Pseudomonas aeruginosa PA14_44620 (Nucleoid-associated protein PA14_44620)

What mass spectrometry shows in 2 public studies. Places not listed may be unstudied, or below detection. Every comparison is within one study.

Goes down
- Pseudomonas aeruginosa PA14 cultures; SsoPox W263I lactonase vs inactive SsoPox 5A8: 4.8× (n=4)
- Pseudomonas aeruginosa PA14 cultures; SsoPox W263I plus GcL lactonases vs inactive SsoPox 5A8: 2.5× (n=4)

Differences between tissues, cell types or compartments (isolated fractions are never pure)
- Pseudomonas aeruginosa UCBPP-PA14 cells grown in minimal medium; polyphosphate granule-enriched pellet vs whole cell lysate: quantified only in Whole lysate (n=2)